Large2 – Xylosyl- and glucuronyltransferase LARGE2 in Mus musculus

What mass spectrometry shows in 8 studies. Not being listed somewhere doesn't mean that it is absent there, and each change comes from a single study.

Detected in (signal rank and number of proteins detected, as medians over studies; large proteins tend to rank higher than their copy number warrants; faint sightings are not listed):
- pancreas | no. 1600 of 7900 (1 study)
- pancreatic islets | no. 4200 of 8500 (2 studies, 3800 to 4500)
- MIN6 cells | no. 4200 of 8300 (1 study)
- spermatogonia | no. 4000 of 5900 (2 studies, 3200 to 4800)

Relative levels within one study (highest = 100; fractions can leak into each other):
- fractions of 4T1 cells: motile vesicles 100, small extracellular vesicles 43, 2800 g pellet 33, large extracellular vesicles 21, down to blebbisomes 17

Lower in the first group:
- in vitro cultured undifferentiated spermatogonia from mouse testis | retinoic acid (36 h) vs untreated | 1.3-fold (n=3)

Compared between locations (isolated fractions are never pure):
- extracellular vesicles from mouse 4T1 breast cancer cells | MoVes vs small EVs | 2.5-fold higher (n=3)
- extracellular vesicles from mouse 4T1 breast cancer cells | MoVes vs large EVs | 4.1-fold higher (n=3)

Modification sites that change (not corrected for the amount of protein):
- S55 O-GalNAc glycosylation (Q5XPT3): submandibular gland of six-month-old female mice | Galnt3 knockout vs wild type | 1.5-fold higher (n=2)
- T365 O-GalNAc glycosylation (Q5XPT3): submandibular gland of six-month-old male mice | Galnt3 knockout vs wild type | 1.4-fold lower (n=2)